# rsmA (Ribosomal RNA small subunit methyltransferase A), Staphylococcus aureus [Q2G0T0]

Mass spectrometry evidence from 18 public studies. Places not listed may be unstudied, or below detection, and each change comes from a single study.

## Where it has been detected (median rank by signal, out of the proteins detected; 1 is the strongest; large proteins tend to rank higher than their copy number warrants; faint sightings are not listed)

cultured cells  no. 710 of 1400 (18 studies, middle half 520 to 760)

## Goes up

Staphylococcus aureus JE2 (MRSA) cultures grown on agar | growth in milk vs growth on BHI | 2-fold (n=5)
Staphylococcus aureus JE2 (MRSA) cultures grown on agar | growth in milk vs growth on bovine serum | 2.5-fold (n=5)

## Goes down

Staphylococcus aureus NCTC8325 cultures in Mueller-Hinton broth | stationary phase vs exponential phase | 2.4-fold (n=4)
cells of Staphylococcus aureus USA300 LAC grown in TSB | 16 h vs 3 h of growth | 1.6-fold (n=4)